Metabolites identified in rat (Rattus norvegicus) cecal content by reversed-phase LC-MS/MS

The cecum is where much of a rat's gut microbial fermentation takes place, so its contents hold a mix of host, dietary and bacterially transformed compounds. Cecal contents from rats were analysed by C18 reversed-phase UHPLC coupled to tandem mass spectrometry in positive ion mode. Compounds were named by matching their fragment spectra to reference libraries.

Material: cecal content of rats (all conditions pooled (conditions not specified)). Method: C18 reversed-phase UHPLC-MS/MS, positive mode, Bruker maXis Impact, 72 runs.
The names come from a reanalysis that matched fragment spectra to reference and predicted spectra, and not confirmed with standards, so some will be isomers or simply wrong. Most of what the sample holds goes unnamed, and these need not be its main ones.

  Phenylalanine; found in 64 of 72 runs
  Tryptophan; found in 61 of 72 runs
  Tyrosine; found in 57 of 72 runs
  Equol; found in 54 of 72 runs
  Diferuloylputrescine; found in 32 of 72 runs
  Lumichrome; found in 31 of 72 runs
  Enterolactone; found in 26 of 72 runs
  Kynurenic acid; found in 16 of 72 runs
  12-Ketolithocholic acid; found in 15 of 72 runs
  3alpha,6beta,7beta,12alpha-Tetrahydroxy-5beta-cholan-24-oic acid; found in 15 of 72 runs
  Riboflavin; found in 10 of 72 runs
  Adenine; found in 9 of 72 runs
  Glutamic acid; found in 8 of 72 runs
  N-Acetyltryptamine; found in 5 of 72 runs
  N6-Succinyladenosine; found in 5 of 72 runs

Several identifications are microbial products of plant compounds: equol is made by gut bacteria from the soy isoflavone daidzein, and enterolactone from dietary lignans. 12-Ketolithocholic acid is a secondary bile acid formed by bacterial modification of host bile acids. Names come from library matches, which cannot always tell isomers apart.